# TG 12:0_14:0_18:2

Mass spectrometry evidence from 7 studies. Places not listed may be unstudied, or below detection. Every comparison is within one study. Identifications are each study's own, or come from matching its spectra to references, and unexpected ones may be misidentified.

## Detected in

• blood plasma (Homo sapiens) — 1 study
• MIA PaCa-2 cells (Homo sapiens) — 1 study
• PANC-1 cells (Homo sapiens) — 1 study
• blood (Homo sapiens) — 1 study
• white adipose tissue (Homo sapiens) — 1 study
• skeletal muscle (Mus musculus) — 1 study
• retina (Mus musculus) — 1 study

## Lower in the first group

• blood plasma of adult human donors; diabetic kidney disease vs healthy control: 1.5-fold (n=15)
• human MiaPaCa-2 pancreatic cancer cells; mFOLFIRINOX for 24 h vs vehicle: 2.8-fold (n=3)